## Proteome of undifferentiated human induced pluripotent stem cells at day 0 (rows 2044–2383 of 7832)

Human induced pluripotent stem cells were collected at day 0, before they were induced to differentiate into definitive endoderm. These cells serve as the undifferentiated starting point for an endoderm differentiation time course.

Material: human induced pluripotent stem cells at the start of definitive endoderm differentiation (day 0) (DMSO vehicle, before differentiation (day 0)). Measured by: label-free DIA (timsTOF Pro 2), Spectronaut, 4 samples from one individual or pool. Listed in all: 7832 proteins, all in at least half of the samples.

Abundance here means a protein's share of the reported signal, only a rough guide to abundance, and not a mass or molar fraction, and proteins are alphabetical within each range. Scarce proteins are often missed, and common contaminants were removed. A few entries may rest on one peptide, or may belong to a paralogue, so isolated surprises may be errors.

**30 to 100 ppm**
Costars family protein ABRACL (ABRACL); 3-ketoacyl-CoA thiolase, mitochondrial (ACAA2); Very long-chain specific acyl-CoA dehydrogenase, mitochondrial (ACADVL); Actin, aortic smooth muscle (ACTA2); Adipose-secreted signaling protein (ADISSP); 1-acyl-sn-glycerol-3-phosphate acyltransferase alpha (AGPAT1); AH receptor-interacting protein (AIP); CD166 antigen (ALCAM); Aldehyde dehydrogenase family 16 member A1 (ALDH16A1); AMP deaminase 2 (AMPD2); Serum amyloid P-component (APCS); ADP-ribosylation factor GTPase-activating protein 1 (ARFGAP1); Arginase-2, mitochondrial (ARG2); Rho guanine nucleotide exchange factor 7 (ARHGEF7); AT-rich interactive domain-containing protein 3A (ARID3A); ADP-ribosylation factor-like protein 15 (ARL15); Actin-related protein 2/3 complex subunit 1A (ARPC1A); Actin-related protein 2/3 complex subunit 5-like protein (ARPC5L); Activating signal cointegrator 1 complex subunit 2 (ASCC2); Abnormal spindle-like microcephaly-associated protein (ASPM); Activating transcription factor 7-interacting protein 1 (ATF7IP).
Endoplasmic reticulum transmembrane helix translocase (ATP13A1); ATP synthase F(0) complex subunit j, mitochondrial (ATP5MJ); V-type proton ATPase 16 kDa proteolipid subunit c (ATP6V0C); Protein PTHB1 (BBS9); B-cell CLL/lymphoma 7 protein family member A (BCL7A); Bystin (BYSL); F-actin-uncapping protein LRRC16A (CARMIL1); Hsp90 co-chaperone Cdc37 (CDC37); CDP-diacylglycerol--inositol 3-phosphatidyltransferase (CDIPT); CDKN2A-interacting protein (CDKN2AIP); Charged multivesicular body protein 4b (CHMP4B); Charged multivesicular body protein 5 (CHMP5); Chromosome transmission fidelity protein 8 homolog (CHTF8); Probable cytosolic iron-sulfur protein assembly protein CIAO1 (CIAO1); CLIP-associating protein 1 (CLASP1); CLIP-associating protein 2 (CLASP2); Lipid scramblase CLPTM1L (CLPTM1L); Carboxymethylenebutenolidase homolog (CMBL); CCHC-type zinc finger nucleic acid binding protein (CNBP); CCR4-NOT transcription complex subunit 9 (CNOT9); Protein canopy homolog 3 (CNPY3).
Procollagen galactosyltransferase 1 (COLGALT1); Cleavage and polyadenylation specificity factor subunit 3 (CPSF3); CREB-binding protein (CREBBP); Ketimine reductase mu-crystallin (CRYM); Cleavage stimulation factor subunit 1 (CSTF1); Catenin alpha-2 (CTNNA2); NADH-cytochrome b5 reductase 2 (CYB5R2); DDB1- and CUL4-associated factor 13 (DCAF13); Deoxycytidylate deaminase (DCTD); Dynactin subunit 1 (DCTN1); DCN1-like protein 1 (DCUN1D1); Probable ATP-dependent RNA helicase DDX10 (DDX10); Probable ATP-dependent RNA helicase DDX27 (DDX27); Probable ATP-dependent RNA helicase DDX41 (DDX41); Probable ATP-dependent RNA helicase DDX56 (DDX56); Deoxyribose-phosphate aldolase (DERA); Pre-mRNA-splicing factor ATP-dependent RNA helicase DHX16 (DHX16); Deoxyribonuclease-2-alpha (DNASE2); Deoxynucleotidyltransferase terminal-interacting protein 2 (DNTTIP2); Ethylmalonyl-CoA decarboxylase (ECHDC1); Polycomb protein EED (EED).
EF-hand domain-containing protein D2 (EFHD2); EH domain-containing protein 2 (EHD2); Translation initiation factor eIF2B subunit beta (EIF2B2); Translation initiation factor eIF2B subunit delta (EIF2B4); Eukaryotic translation initiation factor 5 (EIF5); Elongin-C (ELOC); Elongator complex protein 3 (ELP3); Protein 4.1 (EPB41); Receptor tyrosine-protein kinase erbB-2 (ERBB2); Separin (ESPL1); Extended synaptotagmin-2 (ESYT2); Electron transfer flavoprotein subunit beta (ETFB); Exocyst complex component 4 (EXOC4); Exocyst complex component 7 (EXOC7); Fumarylacetoacetase (FAH); Protein FAM162A (FAM162A); Protein FAM50A (FAM50A); rRNA-processing protein FCF1 homolog (FCF1); Polyphosphoinositide phosphatase (FIG4); Protein flightless-1 homolog (FLII); Formin-like protein 3 (FMNL3).
Glucose-6-phosphatase 3 (G6PC3); Lysosomal alpha-glucosidase (GAA); Cyclin-G-associated kinase (GAK); Galactokinase (GALK1); N-acetylgalactosaminyltransferase 7 (GALNT7); ADP-ribosylation factor-binding protein GGA2 (GGA2); Glia maturation factor beta (GMFB); GMP reductase 2 (GMPR2); Guanine nucleotide-binding protein-like 1 (GNL1); Golgin subfamily A member 2 (GOLGA2); Golgi phosphoprotein 3 (GOLPH3); Golgi reassembly-stacking protein 2 (GORASP2); Golgi SNAP receptor complex member 2 (GOSR2); GPI-anchor transamidase component GPAA1 (GPAA1); Gephyrin (GPHN); Transcription initiation factor IIB (GTF2B); General transcription factor 3C polypeptide 4 (GTF3C4); Glycogenin-1 (GYG1); Glycogen [starch] synthase, muscle (GYS1); Histone H2AX (H2AX); HBS1-like protein (HBS1L).
Haloacid dehalogenase-like hydrolase domain-containing protein 2 (HDHD2); Haloacid dehalogenase-like hydrolase domain-containing 5 (HDHD5); 3'-5' exoribonuclease HELZ2 (HELZ2); Beta-hexosaminidase subunit alpha (HEXA); High mobility group nucleosome-binding domain-containing protein 5 (HMGN5); Heme oxygenase 2 (HMOX2); Heterochromatin protein 1-binding protein 3 (HP1BP3); Isocitrate dehydrogenase [NAD] subunit alpha, mitochondrial (IDH3A); Interferon-induced transmembrane protein 3 (IFITM3); Insulin-like growth factor-binding protein 2 (IGFBP2); 2-hydroxyacyl-CoA lyase 2 (ILVBL); Inner centromere protein (INCENP); Ras GTPase-activating-like protein IQGAP2 (IQGAP2); Iron-sulfur cluster assembly 1 homolog, mitochondrial (ISCA1); Lysine-specific demethylase 2B (KDM2B); LINE-1 retrotransposable element ORF1 protein (L1RE1); Leucine--tRNA ligase, mitochondrial (LARS2); Ribosomal biogenesis protein LAS1L (LAS1L); Mitochondrial proton/calcium exchanger protein (LETM1); DNA ligase 3 (LIG3); Lysosomal acid lipase/cholesteryl ester hydrolase (LIPA).
Lysophospholipid acyltransferase 5 (LPCAT3); Leucine-rich repeat-containing protein 37A2 (LRRC37A2/LRRC37A); Leucine-rich repeat flightless-interacting protein 1 (LRRFIP1); U6 snRNA-associated Sm-like protein LSm5 (LSM5); U6 snRNA-associated Sm-like protein LSm8 (LSM8); Putative RNA-binding protein Luc7-like 1 (LUC7L); Luc7-like protein 3 (LUC7L3); Protein mago nashi homolog (MAGOH); Dolichyl-diphosphooligosaccharide--protein glycosyltransferase subunit MAGT1 (MAGT1); Alpha-mannosidase 2 (MAN2A1); Lysosomal alpha-mannosidase (MAN2B1); Mitogen-activated protein kinase 8 (MAPK8); Mini-chromosome maintenance complex-binding protein (MCMBP); Calcium uniporter protein, mitochondrial (MCU); Mediator of DNA damage checkpoint protein 1 (MDC1); Midkine (MDK); Methionine aminopeptidase 1 (METAP1); tRNA (guanine-N(7)-)-methyltransferase (METTL1); Methyltransferase-like 26 (METTL26); RNA-binding protein MEX3A (MEX3A); Mitochondrial genome maintenance exonuclease 1 (MGME1).
[F-actin]-monooxygenase MICAL1 (MICAL1); Mitochondrial intermediate peptidase (MIPEP); DNA mismatch repair protein Mlh1 (MLH1); Matrix metalloproteinase-25 (MMP25); ATPase MORC2 (MORC2); U3 small nucleolar ribonucleoprotein protein MPP10 (MPHOSPH10); Mannose-6-phosphate isomerase (MPI); Large ribosomal subunit protein uL1m (MRPL1); Large ribosomal subunit protein mL37 (MRPL37); Large ribosomal subunit protein mL38 (MRPL38); Large ribosomal subunit protein mL49 (MRPL49); Small ribosomal subunit protein uS2m (MRPS2); Small ribosomal subunit protein mS22 (MRPS22); Small ribosomal subunit protein uS7m (MRPS7); Small ribosomal subunit protein uS9m (MRPS9); Mitochondrial amidoxime reducing component 2 (MTARC2); Mitochondrial carrier homolog 1 (MTCH1); Metaxin-1 (MTX1); Unconventional myosin-VI (MYO6); Alpha-N-acetylgalactosaminidase (NAGA); N-acetyl-D-glucosamine kinase (NAGK).
Homeobox protein NANOGP8 (NANOGP8/NANOGP1/NANOG); Nuclear cap-binding protein subunit 1 (NCBP1); SH2/SH3 adapter protein NCK1 (NCK1); NADH dehydrogenase [ubiquinone] 1 alpha subcomplex subunit 11 (NDUFA11); NADH dehydrogenase [ubiquinone] 1 alpha subcomplex subunit 2 (NDUFA2); NADH dehydrogenase [ubiquinone] 1 alpha subcomplex subunit 6 (NDUFA6); NADH dehydrogenase [ubiquinone] 1 beta subcomplex subunit 3 (NDUFB3); Adaptin ear-binding coat-associated protein 2 (NECAP2); Negative elongation factor C/D (NELFCD); Nuclear factor NF-kappa-B p100 subunit (NFKB2); Neuroguidin (NGDN); Protein Niban 2 (NIBAN2); Neuroligin-4, X-linked (NLGN4X); Nucleolar complex protein 4 homolog (NOC4L); Ribosome biogenesis protein NSA2 homolog (NSA2); 5'-nucleotidase domain-containing protein 2 (NT5DC2); Endonuclease III-like protein 1 (NTHL1); NudC domain-containing protein 2 (NUDCD2); Nuclear pore complex protein Nup160 (NUP160); Nucleoporin NUP188 (NUP188); Nuclear pore membrane glycoprotein 210 (NUP210).
Nucleoporin NUP35 (NUP35); Nuclear pore complex protein Nup50 (NUP50); Nucleoporin p58/p45 (NUP58); Nucleoredoxin (NXN); OCIA domain-containing protein 2 (OCIAD2); Prolyl 3-hydroxylase OGFOD1 (OGFOD1); Origin recognition complex subunit 2 (ORC2); Oxysterol-binding protein-related protein 9 (OSBPL9); Proteasomal ATPase-associated factor 1 (PAAF1); Platelet-activating factor acetylhydrolase IB subunit alpha2 (PAFAH1B2); PRKC apoptosis WT1 regulator protein (PAWR); [Pyruvate dehydrogenase (acetyl-transferring)] kinase isozyme 1, mitochondrial (PDK1); Chronophin (PDXP); Protein pelota homolog (PELO); Serine/threonine-protein phosphatase PGAM5, mitochondrial (PGAM5); Phosphoacetylglucosamine mutase (PGM3); Phosphorylated adapter RNA export protein (PHAX); PHD finger-like domain-containing protein 5A (PHF5A); E3 SUMO-protein ligase PIAS3 (PIAS3); Phosphatidylinositol N-acetylglucosaminyltransferase subunit Q (PIGQ); GPI-anchor transamidase component PIGS (PIGS).
PITH domain-containing protein 1 (PITHD1); Phosphatidylinositol transfer protein beta isoform (PITPNB); Pleckstrin homology domain-containing family F member 1 (PLEKHF1); Serine/threonine-protein kinase PLK1 (PLK1); Procollagen-lysine,2-oxoglutarate 5-dioxygenase 1 (PLOD1); Procollagen-lysine,2-oxoglutarate 5-dioxygenase 2 (PLOD2); Multifunctional procollagen lysine hydroxylase and glycosyltransferase LH3 (PLOD3); Melanocyte protein PMEL (PMEL); RNA-binding protein PNO1 (PNO1); DNA polymerase delta subunit 3 (POLD3); DNA-directed RNA polymerase I subunit RPA1 (POLR1A); DNA-directed RNA polymerase II subunit RPB1 (POLR2A); POTE ankyrin domain family member I (POTEI); POU domain, class 2, transcription factor 1 (POU2F1); Peptidyl-prolyl cis-trans isomerase H (PPIH); Protein phosphatase methylesterase 1 (PPME1); Endothelial protein C receptor (PROCR); U4/U6 small nuclear ribonucleoprotein Prp4 (PRPF4); Ribose-phosphate pyrophosphokinase 3 (PRPS1L1); Phosphoribosyl pyrophosphate synthase-associated protein 1 (PRPSAP1); Phosphoribosyltransferase domain-containing protein 1 (PRTFDC1).
Proteasome inhibitor PI31 subunit (PSMF1); Proteasome assembly chaperone 1 (PSMG1); Tyrosine-protein phosphatase non-receptor type 1 (PTPN1); Ras-related protein Rab-34 (RAB34); Ras-related protein Rab-6C (RAB6C); DNA repair protein RAD50 (RAD50); Ran-binding protein 3 (RANBP3); RNA-binding protein 10 (RBM10); RNA-binding protein 3 (RBM3); REST corepressor 1 (RCOR1); Reticulophagy regulator 3 (RETREG3); RanBP2-like and GRIP domain-containing protein 4 (RGPD4); 2-iminobutanoate/2-iminopropanoate deaminase (RIDA); Antiviral innate immune response receptor RIG-I (RIGI); E3 ubiquitin-protein ligase RNF114 (RNF114); E3 ubiquitin-protein ligase RNF138 (RNF138); mRNA cap guanine-N(7) methyltransferase (RNMT); Ribosomal protein eL22-like (RPL22L1); Protein S100-A11 (S100A11); SAP domain-containing ribonucleoprotein (SARNP); Serine--tRNA ligase, mitochondrial (SARS2).
Protein SCAI (SCAI); Secretory carrier-associated membrane protein 5 (SCAMP5); Secernin-1 (SCRN1); Succinate dehydrogenase [ubiquinone] iron-sulfur subunit, mitochondrial (SDHB); Protein transport protein Sec23B (SEC23B); Selenoprotein H (SELENOH); Semaphorin-4C (SEMA4C); Leukocyte elastase inhibitor (SERPINB1); Shugoshin 2 (SGO2); Endophilin-B2 (SH3GLB2); Superkiller complex protein 8 (SKIC8); Solute carrier family 12 member 7 (SLC12A7); Monocarboxylate transporter 1 (SLC16A1); Mitochondrial glutamate carrier 1 (SLC25A22); Long-chain fatty acid transport protein 3 (SLC27A3); Adenosine 3'-phospho 5'-phosphosulfate transporter 1 (SLC35B2); Zinc transporter ZIP10 (SLC39A10); Sodium-dependent multivitamin transporter (SLC5A6); STE20-like serine/threonine-protein kinase (SLK); Stromal membrane-associated protein 1 (SMAP1); Structural maintenance of chromosomes flexible hinge domain-containing protein 1 (SMCHD1).
Sorting nexin-27 (SNX27); Spartin (SPART); Signal peptidase complex subunit 1 (SPCS1); Signal peptidase complex subunit 3 (SPCS3); Protein Spindly (SPDL1); Sperm microtubule associated protein 2-like (SPMAP2L); Serine palmitoyltransferase 1 (SPTLC1); Proto-oncogene tyrosine-protein kinase Src (SRC); SRC kinase signaling inhibitor 1 (SRCIN1); Signal recognition particle receptor subunit beta (SRPRB); Serine/arginine-rich splicing factor 10 (SRSF10); Signal transducing adapter molecule 1 (STAM); Serine/threonine-protein kinase 3 (STK3); Striatin-interacting protein 1 (STRIP1); Transcription elongation factor SPT6 (SUPT6H); Synaptogyrin-2 (SYNGR2); Synaptojanin-2 (SYNJ2); Synaptojanin-2-binding protein (SYNJ2BP); TGF-beta-activated kinase 1 and MAP3K7-binding protein 1 (TAB1); Antigen peptide transporter 2 (TAP2); Threonine--tRNA ligase, mitochondrial (TARS2).
Treacle protein (TCOF1); Dimethyladenosine transferase 1, mitochondrial (TFB1M); THO complex subunit 2 (THOC2); THO complex subunit 6 (THOC6); Thimet oligopeptidase (THOP1); Thymidine kinase, cytosolic (TK1); Talin-2 (TLN2); Transmembrane 9 superfamily member 3 (TM9SF3); Transmembrane emp24 domain-containing protein 5 (TMED5); Transmembrane emp24 domain-containing protein 7 (TMED7); Transmembrane protein 135 (TMEM135); Transmembrane protein 14DP (TMEM14DP/TMEM14B); Transmembrane protein 205 (TMEM205); Transmembrane protein 214 (TMEM214); Mitochondrial import receptor subunit TOM22 homolog (TOMM22); Quinone oxidoreductase PIG3 (TP53I3); TraB domain-containing protein (TRABD); tRNA (guanine(26)-N(2))-dimethyltransferase (TRMT1); tRNA methyltransferase 10 homolog C (TRMT10C); tRNA (adenine(58)-N(1))-methyltransferase non-catalytic subunit TRM6 (TRMT6); Translin-associated protein X (TSNAX).
Thiosulfate sulfurtransferase (TST); Thiosulfate:glutathione sulfurtransferase (TSTD1); Splicing factor U2AF 35 kDa subunit (U2AF1); UDP-N-acetylhexosamine pyrophosphorylase (UAP1); Ubiquitin-conjugating enzyme E2 D3 (UBE2D3); NEDD8-conjugating enzyme UBE2F (UBE2F); Ubiquitin-conjugating enzyme E2 S (UBE2S); Ubiquitin-protein ligase E3A (UBE3A); Ubiquitin carboxyl-terminal hydrolase 28 (USP28); U3 small nucleolar RNA-associated protein 14 homolog A (UTP14A); Vacuolar ATPase assembly integral membrane protein VMA21 (VMA21); Vacuolar protein sorting-associated protein 51 homolog (VPS51); WW domain-binding protein 11 (WBP11); WD repeat and FYVE domain-containing protein 1 (WDFY1); WD repeat-containing protein 46 (WDR46); WD repeat-containing protein 48 (WDR48); WD repeat-containing protein 64 (WDR64); WD repeat-containing protein 70 (WDR70); WD repeat-containing protein 75 (WDR75); Tyrosine-protein kinase Yes (YES1); Zinc finger CCCH domain-containing protein 14 (ZC3H14).
Zinc finger C4H2 domain-containing protein (ZC4H2); MYND-type zinc finger-containing chromatin reader ZMYND8 (ZMYND8); Zinc-regulated GTPase metalloprotein activator 1A (ZNG1A); Zinc finger Ran-binding domain-containing protein 2 (ZRANB2).